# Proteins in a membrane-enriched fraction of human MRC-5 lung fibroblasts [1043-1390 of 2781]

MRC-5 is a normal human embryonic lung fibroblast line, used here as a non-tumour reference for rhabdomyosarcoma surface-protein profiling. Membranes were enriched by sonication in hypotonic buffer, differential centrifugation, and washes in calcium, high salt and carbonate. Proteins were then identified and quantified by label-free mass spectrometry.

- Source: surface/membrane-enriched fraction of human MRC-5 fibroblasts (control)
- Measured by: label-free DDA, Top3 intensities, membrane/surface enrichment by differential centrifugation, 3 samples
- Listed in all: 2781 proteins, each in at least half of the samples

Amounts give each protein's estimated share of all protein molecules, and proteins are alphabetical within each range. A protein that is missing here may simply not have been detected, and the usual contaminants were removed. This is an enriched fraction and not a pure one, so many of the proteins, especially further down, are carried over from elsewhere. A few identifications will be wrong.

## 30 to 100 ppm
Gene	Name
ABCD3	ATP-binding cassette sub-family D member 3
ACACA	Acetyl-CoA carboxylase 1
ACLY	ATP-citrate synthase
ACSL1	Long-chain-fatty-acid--CoA ligase 1
ADCY9	Adenylate cyclase type 9
AGL	Glycogen debranching enzyme
ALDH18A1	Delta-1-pyrroline-5-carboxylate synthase
ANKFY1	Rabankyrin-5
AP2A2	AP-2 complex subunit alpha-2
AP3M1	AP-3 complex subunit mu-1
APOL2	Apolipoprotein L2
APPL2	DCC-interacting protein 13-beta
ARCN1	Coatomer subunit delta
ARF4	ADP-ribosylation factor 4
ARHGAP1	Rho GTPase-activating protein 1
ARLN	Sarcoplasmic/endoplasmic reticulum calcium ATPase regulator ARLN
ARMCX3	Armadillo repeat-containing X-linked protein 3
ARPC3	Actin-related protein 2/3 complex subunit 3
ARRDC3	Arrestin domain-containing protein 3
ATP6V1H	V-type proton ATPase subunit H
ATP7A	Copper-transporting ATPase 1
ATXN10	Ataxin-10
B3GALT6	Beta-1,3-galactosyltransferase 6
B4GALT7	Beta-1,4-galactosyltransferase 7
BMPR1A	Bone morphogenetic protein receptor type-1A
BNIP1	Vesicle transport protein SEC20
BNIP3L	BCL2/adenovirus E1B 19 kDa protein-interacting protein 3-like
BST1	ADP-ribosyl cyclase/cyclic ADP-ribose hydrolase 2
BTN2A1	Butyrophilin subfamily 2 member A1
CALHM5	Calcium homeostasis modulator protein 5
CALU	Calumenin
CAMK2D	Calcium/calmodulin-dependent protein kinase type II subunit delta
CAMLG	Guided entry of tail-anchored proteins factor CAMLG
CAPN1	Calpain-1 catalytic subunit
CAPN5	Calpain-5
CAPZA2	F-actin-capping protein subunit alpha-2
CAPZB	F-actin-capping protein subunit beta
CD109	CD109 antigen
CD99L2	CD99 antigen-like protein 2
CDC37	Hsp90 co-chaperone Cdc37
CDC42BPA	Serine/threonine-protein kinase MRCK alpha
CDK1	Cyclin-dependent kinase 1
CDS2	Phosphatidate cytidylyltransferase 2
CHCHD3	MICOS complex subunit MIC19
CHMP4B	Charged multivesicular body protein 4b
CKAP5	Cytoskeleton-associated protein 5
CLMP	CXADR-like membrane protein
CLTA	Clathrin light chain A
CLTCL1	Clathrin heavy chain 2
CNEP1R1	Nuclear envelope phosphatase-regulatory subunit 1
CNOT1	CCR4-NOT transcription complex subunit 1
COA3	Cytochrome c oxidase assembly factor 3 homolog, mitochondrial
COL6A1	Collagen alpha-1(VI) chain
COPB2	Coatomer subunit beta'
COPS3	COP9 signalosome complex subunit 3
COPS8	COP9 signalosome complex subunit 8
COPZ1	Coatomer subunit zeta-1
COX20	Cytochrome c oxidase assembly protein COX20, mitochondrial
COX6C	Cytochrome c oxidase subunit 6C
CSE1L	Exportin-2
CSNK2A1/CSNK2A3	Casein kinase II subunit alpha
CSRP1	Cysteine and glycine-rich protein 1
CUX1	Protein CASP
CYBA	Cytochrome b-245 light chain
CYC1	Cytochrome c1, heme protein, mitochondrial
DAB2	Disabled homolog 2
DAGLB	Diacylglycerol lipase-beta
DBN1	Drebrin
DDR1	Epithelial discoidin domain-containing receptor 1
DDX17	Probable ATP-dependent RNA helicase DDX17
DDX39B	Spliceosome RNA helicase DDX39B
DDX6	Probable ATP-dependent RNA helicase DDX6
DHRSX	Polyprenol dehydrogenase
DIPK2A	Divergent protein kinase domain 2A
DNAJB12	DnaJ homolog subfamily B member 12
DNASE1L1	Deoxyribonuclease-1-like 1
DNM1L	Dynamin-1-like protein
DNM2	Dynamin-2
DSEL	Dermatan-sulfate epimerase-like protein
DST	Dystonin
EIF3H	Eukaryotic translation initiation factor 3 subunit H
EIF4G2	Eukaryotic translation initiation factor 4 gamma 2
EIF5B	Eukaryotic translation initiation factor 5B
ELAVL1	ELAV-like protein 1
EMC3	ER membrane protein complex subunit 3
EMC4	ER membrane protein complex subunit 4
EPHA4	Ephrin type-A receptor 4
ERBB2	Receptor tyrosine-protein kinase erbB-2
ERBIN	Erbin
ERP29	Endoplasmic reticulum resident protein 29
F2R	Proteinase-activated receptor 1
FADS1	Acyl-CoA (8-3)-desaturase
FAR1	Fatty acyl-CoA reductase 1
FLNB	Filamin-B
FNDC3A	Fibronectin type-III domain-containing protein 3A
FUT8	Alpha-(1,6)-fucosyltransferase
FYCO1	FYVE and coiled-coil domain-containing protein 1
FYN	Tyrosine-protein kinase Fyn
FZD2	Frizzled-2
GAA	Lysosomal alpha-glucosidase
GABARAPL2	Gamma-aminobutyric acid receptor-associated protein-like 2
GALNT1	Polypeptide N-acetylgalactosaminyltransferase 1
GDI2	Rab GDP dissociation inhibitor beta
GFPT1	Glutamine--fructose-6-phosphate aminotransferase [isomerizing] 1
GGT5	Glutathione hydrolase 5 proenzyme
GIPC1	PDZ domain-containing protein GIPC1
GJC1	Gap junction gamma-1 protein
GNG2	Guanine nucleotide-binding protein G(I)/G(S)/G(O) subunit gamma-2
GORASP2	Golgi reassembly-stacking protein 2
GPR89A/GPR89B	Golgi pH regulator A
GPS1	COP9 signalosome complex subunit 1
GSTK1	Glutathione S-transferase kappa 1
GTF2B	Transcription initiation factor IIB
H1-2	Histone H1.2
HEG1	Protein HEG homolog 1
HEXB	Beta-hexosaminidase subunit beta
HGS	Hepatocyte growth factor-regulated tyrosine kinase substrate
HK2	Hexokinase-2
HMGB1	High mobility group protein B1
HMOX1	Heme oxygenase 1
HNRNPUL1	Heterogeneous nuclear ribonucleoprotein U-like protein 1
HPCAL1	Hippocalcin-like protein 1
HSD17B4	Peroxisomal multifunctional enzyme type 2
HUWE1	E3 ubiquitin-protein ligase HUWE1
ICAM1	Intercellular adhesion molecule 1
IFT80/TRIM59	Intraflagellar transport protein 80 homolog
INF2	Inverted formin-2
ITCH	E3 ubiquitin-protein ligase Itchy homolog
ITFG1	T-cell immunomodulatory protein
ITGA4	Integrin alpha-4
JAGN1	Protein jagunal homolog 1
JAM3	Junctional adhesion molecule C
JUP	Junction plakoglobin
KCNJ6	G protein-activated inward rectifier potassium channel 2
KDELR3	ER lumen protein-retaining receptor 3
KDSR	3-ketodihydrosphingosine reductase
KIAA0319L	Dyslexia-associated protein KIAA0319-like protein
KPNA2	Importin subunit alpha-1
KPNA6	Importin subunit alpha-7
LAMTOR2	Ragulator complex protein LAMTOR2
LAMTOR4	Ragulator complex protein LAMTOR4
LASP1	LIM and SH3 domain protein 1
LGALS3BP	Galectin-3-binding protein
LGALS8	Galectin-8
LHFPL2	LHFPL tetraspan subfamily member 2 protein
LMF2	Lipase maturation factor 2
LMNB1	Lamin-B1
LPCAT1	Lysophosphatidylcholine acyltransferase 1
LPGAT1	Acyl-CoA:lysophosphatidylglycerol acyltransferase 1
LRCH4	Leucine-rich repeat and calponin homology domain-containing protein 4
LRRC15	Leucine-rich repeat-containing protein 15
LZTS1	Leucine zipper putative tumor suppressor 1
MACROH2A1	Core histone macro-H2A.1
MAN1A1	Mannosyl-oligosaccharide 1,2-alpha-mannosidase IA
MAP4K4	Mitogen-activated protein kinase kinase kinase kinase 4
MAP7D1	MAP7 domain-containing protein 1
MAPRE1	Microtubule-associated protein RP/EB family member 1
MCM3	DNA replication licensing factor MCM3
MCM5	DNA replication licensing factor MCM5
MCM7	DNA replication licensing factor MCM7
MDFIC	MyoD family inhibitor domain-containing protein
MEAK7	MTOR-associated protein MEAK7
MFSD14B	Hippocampus abundant transcript-like protein 1
MICAL2	[F-actin]-monooxygenase MICAL2
MIF	Macrophage migration inhibitory factor
MPZL1	Myelin protein zero-like protein 1
MT-ATP6	ATP synthase F(0) complex subunit a
MUSK	Muscle, skeletal receptor tyrosine-protein kinase
MYD88	Myeloid differentiation primary response protein MyD88
MYL12A/MYL12B	Myosin regulatory light chain 12A
MYO6	Unconventional myosin-VI
NAP1L4	Nucleosome assembly protein 1-like 4
NAT14	Probable N-acetyltransferase 14
NBAS	NBAS subunit of NRZ tethering complex
NDUFA12	NADH dehydrogenase [ubiquinone] 1 alpha subcomplex subunit 12
NDUFA4	Cytochrome c oxidase subunit NDUFA4
NDUFA9	NADH dehydrogenase [ubiquinone] 1 alpha subcomplex subunit 9, mitochondrial
NDUFB1	NADH dehydrogenase [ubiquinone] 1 beta subcomplex subunit 1
NDUFB9	NADH dehydrogenase [ubiquinone] 1 beta subcomplex subunit 9
NEGR1	Neuronal growth regulator 1
NIBAN1	Protein Niban 1
NME2	Nucleoside diphosphate kinase B
NONO	Non-POU domain-containing octamer-binding protein
NOP56	Nucleolar protein 56
NOTCH3	Neurogenic locus notch homolog protein 3
NTPCR	Cancer-related nucleoside-triphosphatase
NUDT21	Cleavage and polyadenylation specificity factor subunit 5
NUMA1	Nuclear mitotic apparatus protein 1
OPA1	Dynamin-like GTPase OPA1, mitochondrial
ORMDL3	ORM1-like protein 3
P4HA1	Prolyl 4-hydroxylase subunit alpha-1
P4HA2	Prolyl 4-hydroxylase subunit alpha-2
PAICS	Bifunctional phosphoribosylaminoimidazole carboxylase/phosphoribosylaminoimidazole succinocarboxamide synthetase
PAM	Peptidyl-glycine alpha-amidating monooxygenase
PANX1	Pannexin-1
PARVA	Alpha-parvin
PATL1	Protein PAT1 homolog 1
PCYOX1	Prenylcysteine oxidase 1
PFKL	ATP-dependent 6-phosphofructokinase, liver type
PGAM1	Phosphoglycerate mutase 1
PI4KA	Phosphatidylinositol 4-kinase alpha
PIGG	GPI ethanolamine phosphate transferase 2, catalytic subunit
PIGU	GPI-anchor transamidase component PIGU
PIP4P1	Type 1 phosphatidylinositol 4,5-bisphosphate 4-phosphatase
PKD2	Polycystin-2
PKN2	Serine/threonine-protein kinase N2
PPFIBP1	Liprin-beta-1
PPP1CB	Serine/threonine-protein phosphatase PP1-beta catalytic subunit
PPP6C	Serine/threonine-protein phosphatase 6 catalytic subunit
PREB	Guanine nucleotide-exchange factor SEC12
PRKACA	cAMP-dependent protein kinase catalytic subunit alpha
PRKAR1A	cAMP-dependent protein kinase type I-alpha regulatory subunit
PRKAR2A	cAMP-dependent protein kinase type II-alpha regulatory subunit
PRKDC	DNA-dependent protein kinase catalytic subunit
PSAP	Prosaposin
PSMB1	Proteasome subunit beta type-1
PSMD11	26S proteasome non-ATPase regulatory subunit 11
PSMD6	26S proteasome non-ATPase regulatory subunit 6
PTDSS2	Phosphatidylserine synthase 2
PTMA	Prothymosin alpha
PTPRA	Receptor-type tyrosine-protein phosphatase alpha
PTX3	Pentraxin-related protein PTX3
PUF60	Poly(U)-binding-splicing factor PUF60
PXDN	Peroxidasin homolog
QSOX1	Sulfhydryl oxidase 1
QSOX2	Sulfhydryl oxidase 2
RAB23	Ras-related protein Rab-23
RAB3GAP2	Rab3 GTPase-activating protein non-catalytic subunit
RAB4A	Ras-related protein Rab-4A
RAB4B	Ras-related protein Rab-4B
RB1CC1	RB1-inducible coiled-coil protein 1
RELL1	RELT-like protein 1
RETREG3	Reticulophagy regulator 3
RETSAT	All-trans-retinol 13,14-reductase
RHBDF1	Inactive rhomboid protein 1
RHEB	GTP-binding protein Rheb
RHOT2	Mitochondrial Rho GTPase 2
RNF130	E3 ubiquitin-protein ligase RNF130
RNF149	E3 ubiquitin-protein ligase RNF149
RPS29	Small ribosomal subunit protein uS14
RRP12	RRP12-like protein
RSL1D1	Ribosomal L1 domain-containing protein 1
RTN2	Reticulon-2
SCN5A	Sodium channel protein type 5 subunit alpha
SCP2	Sterol carrier protein 2
SDF2L1	Stromal cell-derived factor 2-like protein 1
SEC24D	Protein transport protein Sec24D
SERINC3	Serine incorporator 3
SFRP1	Secreted frizzled-related protein 1
SFT2D3	Vesicle transport protein SFT2C
SGCB	Beta-sarcoglycan
SGCE	Epsilon-sarcoglycan
SLC12A6	Solute carrier family 12 member 6
SLC15A4	Solute carrier family 15 member 4
SLC16A2	Monocarboxylate transporter 8
SLC1A4	Neutral amino acid transporter A
SLC20A1	Sodium-dependent phosphate transporter 1
SLC25A1	Tricarboxylate transport protein, mitochondrial
SLC25A11	Mitochondrial 2-oxoglutarate/malate carrier protein
SLC25A13	Electrogenic aspartate/glutamate antiporter SLC25A13, mitochondrial
SLC25A22	Mitochondrial glutamate carrier 1
SLC27A4	Long-chain fatty acid transport protein 4
SLC38A1	Sodium-coupled neutral amino acid symporter 1
SLC4A4	Electrogenic sodium bicarbonate cotransporter 1
SLC6A6	Sodium- and chloride-dependent taurine transporter
SLC7A6	Y+L amino acid transporter 2
SLC8A1	Sodium/calcium exchanger 1
SLC9A1	Sodium/hydrogen exchanger 1
SMYD4	Protein-lysine N-methyltransferase SMYD4
SNRPA	U1 small nuclear ribonucleoprotein A
SNRPB	Small nuclear ribonucleoprotein-associated proteins B and B'
SNRPD2	Small nuclear ribonucleoprotein Sm D2
SNRPE	Small nuclear ribonucleoprotein E
SNTB2	Beta-2-syntrophin
SPCS1	Signal peptidase complex subunit 1
SPG21	Maspardin
SPNS1	Protein spinster homolog 1
SPTLC2	Serine palmitoyltransferase 2
SQOR	Sulfide:quinone oxidoreductase, mitochondrial
SRI	Sorcin
SRP54	Signal recognition particle subunit SRP54
SRP68	Signal recognition particle subunit SRP68
SSR2	Translocon-associated protein subunit beta
ST13/ST13P5	Hsc70-interacting protein
STAT2	Signal transducer and activator of transcription 2
STOML1	Stomatin-like protein 1
STUB1	E3 ubiquitin-protein ligase CHIP
STX16	Syntaxin-16
STX2	Syntaxin-2
STX3	Syntaxin-3
STXBP3	Syntaxin-binding protein 3
SUPT16H	FACT complex subunit SPT16
SV2A	Synaptic vesicle glycoprotein 2A
SYNCRIP	Heterogeneous nuclear ribonucleoprotein Q
TERT	Telomerase reverse transcriptase
TEX264	Testis-expressed protein 264
TMBIM1	Protein lifeguard 3
TMBIM6	Bax inhibitor 1
TMCO3	Transmembrane and coiled-coil domain-containing protein 3
TMEM115	Transmembrane protein 115
TMEM120A	Transmembrane protein 120A
TMEM126A	Transmembrane protein 126A
TMEM127	Transmembrane protein 127
TMEM131	Transmembrane protein 131
TMEM167A	Protein kish-A
TMEM259	Membralin
TMEM35A	Novel acetylcholine receptor chaperone
TMEM74B	Transmembrane protein 74B
TMUB1	Transmembrane and ubiquitin-like domain-containing protein 1
TNIP1	TNFAIP3-interacting protein 1
TNK2	Activated CDC42 kinase 1
TNS3	Tensin-3
TOM1L2	TOM1-like protein 2
TOMM20	Mitochondrial import receptor subunit TOM20 homolog
TOMM5	Mitochondrial import receptor subunit TOM5 homolog
TOR1A	Torsin-1A
TOR1AIP1	Torsin-1A-interacting protein 1
TOR4A	Torsin-4A
TPI1	Triosephosphate isomerase
TPM4	Tropomyosin alpha-4 chain
TPRG1L	Tumor protein p63-regulated gene 1-like protein
TPST1	Protein-tyrosine sulfotransferase 1
TRHDE	Thyrotropin-releasing hormone-degrading ectoenzyme
TSPAN9	Tetraspanin-9
TXNDC15	Thioredoxin domain-containing protein 15
TXNDC5	Thioredoxin domain-containing protein 5
UBA1	Ubiquitin-like modifier-activating enzyme 1
UBQLN1	Ubiquilin-1
UFL1	E3 UFM1-protein ligase 1
UNC50	Protein unc-50 homolog
USO1	General vesicular transport factor p115
UXS1	UDP-glucuronic acid decarboxylase 1
VAMP4	Vesicle-associated membrane protein 4
VKORC1L1	Vitamin K epoxide reductase complex subunit 1-like protein 1
VPS11	Vacuolar protein sorting-associated protein 11 homolog
VPS28	Vacuolar protein sorting-associated protein 28 homolog
VPS4B	Vacuolar protein sorting-associated protein 4B
XPO1	Exportin-1
YBX3	Y-box-binding protein 3
YIF1A	Protein YIF1A
YIPF1	Protein YIPF1
YIPF4	Protein YIPF4
YIPF5	Protein YIPF5
YIPF6	Protein YIPF6
YKT6	Synaptobrevin homolog YKT6
YWHAB	14-3-3 protein beta/alpha
YWHAQ	14-3-3 protein theta
ZC3HAV1	Zinc finger CCCH-type antiviral protein 1